**Homo sapiens MAP2K4 Dual specificity mitogen-activated protein kinase kinase 4 [P45985] (entries 1 to 297 of 595)**

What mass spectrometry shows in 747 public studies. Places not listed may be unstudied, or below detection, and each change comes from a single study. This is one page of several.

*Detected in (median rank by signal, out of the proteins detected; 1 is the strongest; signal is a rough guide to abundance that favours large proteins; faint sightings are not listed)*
right ventricle myocardium [no. 300 of 2600 (1 study)]
cerebral cortex [no. 850 of 5500 (5 studies, 690 to 1300)]
premotor cortex [no. 740 of 3700 (1 study)]
parietal cortex [no. 850 of 3700 (1 study)]
prefrontal cortex [no. 1000 of 5000 (2 studies, 680 to 1400)]
dorsolateral prefrontal cortex [no. 790 of 2800 (1 study)]
temporal cortex [no. 1000 of 4800 (2 studies, 830 to 1300)]
hESC-derived organoids [no. 1300 of 7200 (1 study)]
iPSC-derived cardioids [no. 1100 of 4600 (1 study)]
frontal cortex [no. 960 of 3700 (5 studies, 740 to 1200)]
iPSC-derived dopaminergic neurons [no. 1500 of 8800 (1 study)]
hippocampal graft (Homo sapiens with Mus musculus) [no. 1400 of 7600 (1 study)]
hippocampus [no. 1100 of 4100 (4 studies, 490 to 1400)]
occipital cortex [no. 1000 of 3800 (1 study)]
dentate gyrus [no. 1200 of 4900 (1 study)]
perirhinal cortex [no. 1200 of 4900 (1 study)]
entorhinal cortex [no. 1200 of 4800 (1 study)]
colon cancer cells [no. 1400 of 6100 (1 study)]
substantia nigra [no. 1300 of 5000 (2 studies, 1200 to 1300)]
NCI-H1975 cells [no. 1600 of 7900 (1 study)]
organotypic epidermis [no. 1500 of 6700 (1 study)]
white matter [no. 1200 of 3600 (3 studies, 620 to 1800)]
brain organoids (Homo sapiens with Oropouche virus) [no. 1400 of 5200 (1 study)]
CA1 region of hippocampus [no. 1500 of 5300 (1 study)]
brain [no. 1400 of 4700 (5 studies, 1300 to 1600)]
lentoid bodies [no. 2000 of 8700 (1 study)]
HCCLM3 cells [no. 1600 of 5800 (1 study)]
pancreatic duct-like organoids [no. 1500 of 5200 (2 studies, 1100 to 2000)]
HCT-15 cells [no. 1600 of 5400 (1 study)]
iPSC-derived neural cells [no. 2000 of 8300 (1 study)]
HLE-B3 cells [no. 1500 of 4600 (1 study)]
placenta barrier model [no. 1900 of 7000 (1 study)]
H441 cells [no. 1900 of 7700 (2 studies, 1800 to 2100)]
HEK293A cells [no. 1500 of 4400 (1 study)]
stem cell-derived cardiomyocyte aggregates [no. 1400 of 4000 (1 study)]
middle temporal gyrus [no. 1300 of 3200 (1 study)]
iPSC-derived neurons [no. 1900 of 6800 (6 studies, 970 to 2700)]
patient-derived tumoroids [no. 1900 of 6600 (1 study)]
A549 cells (Homo sapiens with Simian adenovirus Y25 with Severe acute respiratory syndrome coronavirus 2) [no. 1800 of 6400 (1 study)]
monocyte-derived mature dendritic cells [no. 1400 of 3900 (1 study)]
olfactory bulb [no. 1300 of 3000 (2 studies, 1200 to 1400)]
sensorimotor cortex [no. 1300 of 3200 (1 study)]
mammary epithelial and breast cancer cell lines [no. 1500 of 4300 (1 study)]
neurons [no. 1800 of 5800 (1 study)]
monocyte-derived mature dendritic cells (Homo sapiens with Human alphaherpesvirus 2) [no. 1500 of 3900 (1 study)]
MFM223 and MDA-MB-231 cells [no. 2000 of 6900 (1 study)]
induced neurons [no. 1900 of 6700 (4 studies, 1500 to 2200)]
blood [no. 1400 of 3400 (1 study)]
mature monocyte-derived dendritic cells (Homo sapiens with human herpesvirus 2) [no. 1500 of 3800 (1 study)]
iPSC-derived retinal pigment epithelium [no. 2100 of 7600 (1 study)]
differentiated neural progenitor cells [no. 1900 of 5900 (1 study)]
double-positive cells [no. 1800 of 5800 (1 study)]
blood platelets [no. 1500 of 3700 (2 studies, 1400 to 1600)]
motor cortex [no. 1300 of 3000 (1 study)]
soleus muscle [no. 1500 of 3600 (1 study)]
bronchoalveolar lavage fluid [no. 1700 of 4600 (1 study)]
amygdala [no. 1000 of 1700 (1 study)]
testis [no. 1900 of 5700 (1 study)]
glioma stem cells [no. 2100 of 7000 (3 studies, 1900 to 2600)]
skin organoid epidermis [no. 2100 of 7100 (1 study)]
LS180 cells [no. 2600 of 11000 (1 study)]
temporal lobe [no. 1600 of 3800 (1 study)]
heart left ventricle [no. 1900 of 5500 (3 studies, 1600 to 2000)]
semen [no. 1100 of 1800 (1 study)]
EBC-1 cells [no. 2200 of 7100 (1 study)]
teratoma [no. 1500 of 3400 (1 study)]
UM-UC-3 cells [no. 1900 of 5200 (1 study)]
retinal pigment epithelium [no. 2200 of 7100 (1 study)]
DLD-1 cells [no. 2300 of 7800 (4 studies, 1800 to 3500)]
T cells [no. 1900 of 5300 (2 studies, 1800 to 2000)]
hepatic progenitor cells [no. 1500 of 3400 (1 study)]
telencephalic organoids [no. 2000 of 5900 (1 study)]
HFFF-TERT fibroblasts (Homo sapiens with Human betaherpesvirus 5) [no. 2300 of 7800 (1 study)]
midbrain organoids [no. 1700 of 4400 (2 studies, 1700 to 1800)]
iPSC-derived neuronal cells [no. 2300 of 7600 (1 study)]
low-grade serous ovarian cancer cells [no. 1600 of 3400 (1 study)]
cardiac organoids [no. 2000 of 5200 (2 studies, 1500 to 2400)]
brainstem [no. 1700 of 4000 (1 study)]
synovial membrane [no. 2300 of 7000 (1 study)]
AC16 cells (Homo sapiens with Severe acute respiratory syndrome coronavirus 2) [no. 1800 of 4400 (1 study)]
A549-ACE2 cells (Homo sapiens with Severe acute respiratory syndrome-related coronavirus) [no. 2100 of 5700 (1 study)]
Ewing sarcoma xenograft tumors (Homo sapiens with Mus musculus) [no. 2100 of 5600 (1 study)]
cerebellum [no. 1700 of 3700 (5 studies, 1300 to 2400)]
HFFF-TERT fibroblasts (Homo sapiens with human cytomegalovirus) [no. 2100 of 5800 (1 study)]
mature monocyte-derived dendritic cells [no. 1700 of 3800 (1 study)]
breast tumor [no. 1900 of 4900 (3 studies, 1900 to 2800)]
thyroid gland [no. 1800 of 4000 (1 study)]
OE19 cells [no. 1600 of 3200 (1 study)]
LNCaP AI cells [no. 2300 of 6700 (1 study)]
GP2d cells [no. 2200 of 6200 (1 study)]
iPSC-derived midbrain dopaminergic neurons [no. 2300 of 6800 (2 studies, 1600 to 3100)]
right atrium [no. 2100 of 5200 (2 studies, 1600 to 2500)]
monocyte-derived mature dendritic cells (Homo sapiens with Human alphaherpesvirus 1) [no. 1800 of 3900 (1 study)]
kidney tubular epithelial cells [no. 2800 of 9200 (1 study)]
iPSC-derived cortical neurons [no. 2100 of 5500 (2 studies, 920 to 3300)]
pluripotent stem cell-derived neurons [no. 1800 of 4100 (1 study)]
glioblastoma tumor [no. 1600 of 3100 (1 study)]
embryonic stem cells [no. 2600 of 8100 (4 studies, 1800 to 4200)]
NCI-H1568 cells [no. 2500 of 7200 (1 study)]
monocyte-derived macrophages [no. 2200 of 5700 (4 studies, 1300 to 3000)]
T-ALL cells [no. 2500 of 7500 (1 study)]
circulating osteoprogenitor cells [no. 1600 of 2900 (1 study)]
microglia [no. 2500 of 7200 (1 study)]
2-cell embryo [no. 2300 of 6100 (1 study)]
kidney organoids [no. 1800 of 3800 (2 studies, 1300 to 2400)]
cortical organoids [no. 2100 of 4900 (4 studies, 1700 to 2400)]
cholangiocytes [no. 2600 of 7500 (1 study)]
intestinal organoid monolayers (Homo sapiens with microbial community) [no. 2400 of 6300 (1 study)]
HCT116 cells [no. 2300 of 5700 (28 studies, middle half 2000 to 2500)]
skeletal muscle fibers [no. 1500 of 2400 (2 studies, 880 to 2000)]
A549-hACE2 cells (Homo sapiens with Severe acute respiratory syndrome coronavirus 2) [no. 2500 of 6700 (1 study)]
epithelial cells [no. 1600 of 2900 (1 study)]
BT-474 cells [no. 2300 of 5800 (4 studies, 2000 to 4400)]
bone marrow mesenchymal stromal cells [no. 2300 of 5800 (1 study)]
tear fluid [no. 1700 of 3200 (2 studies, 1500 to 2000)]
A549-hACE2 cells [no. 2500 of 6700 (1 study)]
pericytes [no. 2400 of 6500 (1 study)]
synovial fibroblasts [no. 2300 of 6000 (1 study)]
platelets [no. 1800 of 3500 (3 studies, 1300 to 1800)]
colorectal cancer organoids [no. 2400 of 6400 (1 study)]
CD8+ T cell clones [no. 1600 of 2800 (1 study)]
articular chondrocytes [no. 2600 of 7200 (1 study)]
A549 cells (Homo sapiens with Severe acute respiratory syndrome coronavirus 2) [no. 2400 of 6000 (2 studies, 1800 to 2900)]
prostate tumor orthograft (Homo sapiens with Mus musculus) [no. 1700 of 3000 (1 study)]
bronchial epithelial cells [no. 2300 of 5500 (1 study)]
A2780 cells [no. 2600 of 7300 (3 studies, 2500 to 2600)]
SQ20B cells [no. 1800 of 3200 (1 study)]
iPSC-derived microglia [no. 2500 of 6700 (2 studies, 2400 to 2600)]
left ventricle [no. 2200 of 5000 (5 studies, 2100 to 3100)]
Hs 578T cells [no. 2300 of 5500 (1 study)]
head and neck squamous cell carcinoma tumor [no. 3000 of 9200 (1 study)]
A549 cells (Homo sapiens with Influenza B virus) [no. 2300 of 5300 (1 study)]
intestinal epithelial cell monolayers [no. 2300 of 5500 (1 study)]
skeletal muscle [no. 1700 of 3200 (7 studies, 600 to 3200)]
SCC61 cells [no. 1800 of 3300 (1 study)]
VCaP cells [no. 2500 of 6300 (2 studies, 2100 to 2800)]
MDA-MB-231 cells [no. 2500 of 6200 (17 studies, middle half 2200 to 2900)]
medulloblastoma [no. 2700 of 7700 (2 studies, 2300 to 3200)]
leukemic stem/progenitor cells [no. 2800 of 7800 (1 study)]
TT cells [no. 2800 of 8100 (1 study)]
bronchial epithelial cells (Homo sapiens with Severe acute respiratory syndrome-related coronavirus) [no. 2300 of 5400 (1 study)]
neutrophils [no. 1900 of 3800 (2 studies, 1100 to 2800)]
iPSC-derived myoblasts [no. 2400 of 5700 (1 study)]
HEK293 cells [no. 2600 of 7000 (34 studies, middle half 2200 to 3100)]
SK-MEL-147 cells [no. 2800 of 8000 (1 study)]
MAST109 cells [no. 3000 of 8700 (1 study)]
TIG-3 cells [no. 2600 of 6700 (1 study)]
OCI-AML2 cells [no. 2300 of 5200 (2 studies, 1500 to 3100)]
stem cell-derived islets [no. 2200 of 4700 (1 study)]
neural progenitor cells [no. 2700 of 7300 (3 studies, 1900 to 3100)]
iPSC-derived cardiac cells [no. 2700 of 6800 (1 study)]
cultured breast cell line [no. 2700 of 6900 (1 study)]
memory T cells [no. 2400 of 5500 (1 study)]
lung [no. 3000 of 8800 (3 studies, 2800 to 3400)]
JeKo-1 cells [no. 2400 of 5500 (1 study)]
mature monocyte-derived dendritic cells (Homo sapiens with human herpesvirus 1) [no. 2000 of 3800 (1 study)]
U2OS cells [no. 2700 of 7000 (10 studies, middle half 2300 to 3700)]
Huh7 cells [no. 2800 of 7600 (7 studies, 2600 to 4100)]
BLM cells [no. 2900 of 7700 (1 study)]
SiHa cells (Homo sapiens with Human papillomavirus type 16) [no. 2000 of 3900 (1 study)]
blastocyst [no. 2500 of 5800 (1 study)]
DAOY cells [no. 2700 of 7000 (1 study)]
KCNR cells [no. 3000 of 8700 (1 study)]
H1299 cells [no. 2800 of 7500 (2 studies, 2200 to 3500)]
epidermis of skin equivalent [no. 2000 of 3700 (1 study)]
gingival crevicular fluid (Homo sapiens with microbial community) [no. 1600 of 2500 (1 study)]
melanoma tumor [no. 1700 of 2700 (1 study)]
CHME3 cells [no. 2000 of 3800 (1 study)]
spleen [no. 1900 of 3200 (1 study)]
kidney [no. 2400 of 5400 (2 studies, 2300 to 2600)]
SK-N-SH cells (Homo sapiens with Severe acute respiratory syndrome coronavirus 2) [no. 2200 of 4600 (1 study)]
bronchial epithelial cells (Homo sapiens with Severe acute respiratory syndrome coronavirus 2) [no. 2400 of 5400 (1 study)]
left atrium [no. 2400 of 5300 (1 study)]
blood neutrophils [no. 2100 of 4100 (5 studies, 1900 to 2500)]
sperm [no. 2300 of 5000 (5 studies, 1300 to 3200)]
granulosa cells [no. 2100 of 4000 (4 studies, 1200 to 2900)]
AGS cells [no. 2400 of 5300 (3 studies, 2100 to 3200)]
peripheral blood mononuclear cells [no. 2600 of 6300 (3 studies, 2300 to 3100)]
HEK293T cells (Homo sapiens with Severe acute respiratory syndrome coronavirus 2) [no. 2400 of 5200 (1 study)]
cultured adipocytes [no. 2600 of 6000 (1 study)]
lymphoma cell lines [no. 3200 of 9100 (1 study)]
iPSC-derived cardiomyocytes [no. 2600 of 6200 (5 studies, 2100 to 3900)]
BJ fibroblasts [no. 1700 of 2500 (1 study)]
naive T cells [no. 2500 of 5400 (1 study)]
NCI-H838 cells [no. 1900 of 3100 (1 study)]
bone marrow stromal stem cells [no. 2000 of 3700 (1 study)]
NB4 cells [no. 2400 of 4900 (2 studies, 2000 to 2800)]
embryoid bodies [no. 2900 of 7200 (1 study)]
MM.1S cells [no. 2600 of 6100 (6 studies, 2300 to 4100)]
prostate cancer organoids [no. 2800 of 7100 (1 study)]
cardiac microtissues [no. 1800 of 2800 (1 study)]
myocardium [no. 2600 of 6000 (1 study)]
Flp-In T-REx 293 cells [no. 3100 of 8300 (1 study)]
bone marrow mesenchymal progenitor cells [no. 2000 of 3500 (1 study)]
neural stem cells [no. 3100 of 8400 (2 studies, 3000 to 3200)]
MDA-MB-231-LM2 cells [no. 2500 of 5600 (1 study)]
mammary xenograft tumor (Homo sapiens with Mus musculus) [no. 3100 of 8300 (1 study)]
prostate cancer cells [no. 3300 of 9600 (1 study)]
A549 cells [no. 2800 of 6500 (23 studies, middle half 2200 to 3000)]
skin fibroblasts [no. 2300 of 4500 (5 studies, 1800 to 2900)]
HMC3 cells [no. 3100 of 8200 (1 study)]
liver spheroids [no. 2600 of 5900 (1 study)]
CD4+CCR6+ T cells [no. 2400 of 5000 (1 study)]
HEK293T cells [no. 2700 of 6300 (29 studies, middle half 2300 to 3300)]
pericytes (Homo sapiens with Human immunodeficiency virus 1 with Severe acute respiratory syndrome coronavirus 2) [no. 2800 of 6500 (1 study)]
interventricular septum [no. 2500 of 5400 (1 study)]
mobilized peripheral blood CD34+ cells [no. 3100 of 8300 (1 study)]
MRC-5 cells [no. 2400 of 4700 (2 studies, 1900 to 2900)]
SD-1 cells [no. 2600 of 5700 (1 study)]
iPS cells [no. 2300 of 4300 (3 studies, 2300 to 4400)]
lung adenocarcinoma cells [no. 2900 of 7100 (2 studies, 2400 to 3500)]
LM2 cells [no. 3000 of 7400 (1 study)]
OV81.2 cells [no. 2900 of 7200 (1 study)]
cerebral organoids [no. 2700 of 6100 (6 studies, 2000 to 3200)]
A-498 cells [no. 3000 of 7400 (1 study)]
pheochromocytoma cells [no. 2100 of 3600 (1 study)]
mesenchymal stem cells [no. 2900 of 6900 (2 studies, 2500 to 3300)]
germinal vesicle oocytes [no. 2700 of 6000 (1 study)]
CD4+ T cells [no. 3100 of 7700 (2 studies, 2000 to 4200)]
low-grade serous ovarian carcinoma cell lines [no. 2600 of 5500 (1 study)]
low-density neutrophils [no. 2000 of 3100 (1 study)]
PSN1 cells [no. 3300 of 8900 (1 study)]
NCI-H292 cells [no. 2700 of 6000 (1 study)]
A549 cells (Homo sapiens with Influenza A virus) [no. 3000 of 7100 (4 studies, 2400 to 5600)]
iPSC-derived midbrain progenitor cells [no. 2900 of 6700 (1 study)]
Mast97 cells [no. 3300 of 8700 (1 study)]
Huh7 cells (Homo sapiens with Severe acute respiratory syndrome coronavirus 2) [no. 2700 of 5900 (2 studies, 1600 to 3800)]
JSQ-3 cells [no. 2000 of 3300 (1 study)]
A673 cells [no. 2700 of 5900 (2 studies, 2600 to 2900)]
trophectoderm-like cells [no. 3300 of 8600 (1 study)]
medulla oblongata [no. 1900 of 2900 (1 study)]
COR-L24 cells [no. 3300 of 8500 (1 study)]
Huh7 cells (Homo sapiens with MERS coronavirus) [no. 3000 of 6900 (1 study)]
dental pulp stem cells [no. 2400 of 4400 (1 study)]
liver endothelial cells [no. 3300 of 8400 (1 study)]
LNCaP cells [no. 2900 of 6400 (4 studies, 2400 to 3100)]
fibroblasts (Homo sapiens with human cytomegalovirus) [no. 2900 of 6600 (1 study)]
medulloblastoma tumor [no. 3300 of 8300 (1 study)]
lung endothelial cells [no. 3300 of 8500 (1 study)]
BT-549 cells [no. 3000 of 7000 (3 studies, 2300 to 3400)]
Flp-In 293 cells [no. 3200 of 7700 (1 study)]
pluripotent stem cells [no. 2700 of 5600 (1 study)]
pericytes (Homo sapiens with Severe acute respiratory syndrome coronavirus 2) [no. 2900 of 6500 (1 study)]
MKL-1 cells (Homo sapiens with Merkel cell polyomavirus) [no. 2300 of 3900 (1 study)]
KGN cells [no. 2300 of 4100 (3 studies, 2300 to 2700)]
A1847 cells [no. 2400 of 4400 (1 study)]
SNU-C5 cells (Homo sapiens with Escherichia coli) [no. 3500 of 9100 (1 study)]
skin [no. 2500 of 4700 (5 studies, 1800 to 2600)]
DU145 cells [no. 2900 of 6200 (2 studies, 2500 to 3300)]
Ramos cells [no. 3000 of 6700 (2 studies)]
22Rv1 cells [no. 2800 of 6000 (4 studies, 2200 to 3600)]
monocytes [no. 2300 of 3900 (1 study)]
A549-ACE2 cells (Homo sapiens with Severe acute respiratory syndrome coronavirus 2) [no. 2800 of 5700 (3 studies, 2200 to 3200)]
jejunal enteroids [no. 3000 of 6700 (1 study)]
dermal fibroblasts [no. 2800 of 5800 (7 studies, 1100 to 3100)]
cardiac endothelial cells [no. 3400 of 8400 (1 study)]
Jurkat cells [no. 3100 of 7100 (10 studies, middle half 2900 to 3600)]
OCI-AML3 cells [no. 2900 of 6000 (1 study)]
ARPE-19 cells [no. 3400 of 8300 (1 study)]
LX-2 cells [no. 3200 of 7300 (2 studies, 3100 to 3200)]
cancer-associated fibroblasts [no. 3100 of 6700 (2 studies, 3000 to 3100)]
hTERT RPE-1 cells [no. 3200 of 7100 (3 studies, 1400 to 3600)]
iPSC-derived endothelial cells [no. 3100 of 6700 (1 study)]
induced pluripotent stem cells [no. 3300 of 7700 (13 studies, middle half 3000 to 3500)]
HMEC-1 cells [no. 2200 of 3300 (1 study)]
endothelial colony forming cells [no. 3400 of 8300 (1 study)]
mesangial cells [no. 3100 of 6800 (1 study)]
MEG-01 cells [no. 3200 of 7300 (2 studies, 2400 to 4000)]
Purkinje cells [no. 2200 of 3400 (1 study)]
CD34+ hematopoietic stem/progenitor cells [no. 3200 of 7000 (1 study)]
aortic endothelial cells [no. 3500 of 8600 (1 study)]
RKO cells [no. 2900 of 5900 (7 studies, 1900 to 3900)]
MO3.13 cells [no. 2100 of 3200 (1 study)]
hepatocyte-like cells [no. 2200 of 3300 (1 study)]
H460 cells [no. 3100 of 6500 (1 study)]
OMM2.5 cells [no. 2200 of 3400 (1 study)]
OECM-1 cells [no. 3100 of 6700 (1 study)]
SH-SY5Y cells [no. 3400 of 8000 (10 studies, middle half 2800 to 3900)]
GSC456 glioblastoma stem cells [no. 3200 of 7000 (1 study)]
stratum corneum [no. 2300 of 3500 (1 study)]
LPS141 cells [no. 3100 of 6600 (1 study)]
MRC-5 cells (Homo sapiens with Simian adenovirus Y25 with Severe acute respiratory syndrome coronavirus 2) [no. 2900 of 5900 (1 study)]
glioblastoma cells [no. 3200 of 7200 (3 studies, 2900 to 3200)]
foreskin fibroblasts [no. 3200 of 7200 (1 study)]
melanoma [no. 3300 of 7300 (3 studies, 3100 to 4000)]
HAP1 cells [no. 3200 of 7100 (8 studies, middle half 2900 to 3600)]
blood outgrowth endothelial cells [no. 3500 of 8300 (1 study)]
kidney endothelial cells [no. 3500 of 8500 (1 study)]
thymus [no. 2100 of 3100 (1 study)]
keratinocytes [no. 2300 of 3700 (2 studies, 1900 to 2800)]
pancreatic tumor [no. 3500 of 8200 (2 studies)]
SK-BR-3 cells [no. 2900 of 5700 (2 studies)]
HepG2 cells [no. 3300 of 7200 (15 studies, middle half 2600 to 3400)]
RS4;11 cells [no. 3000 of 5800 (1 study)]
MD55A3 cells [no. 3400 of 7700 (1 study)]
T-REx-293 cells [no. 3300 of 7100 (2 studies, 2500 to 4000)]
U-87 MG cells [no. 3500 of 7900 (2 studies, 3100 to 3800)]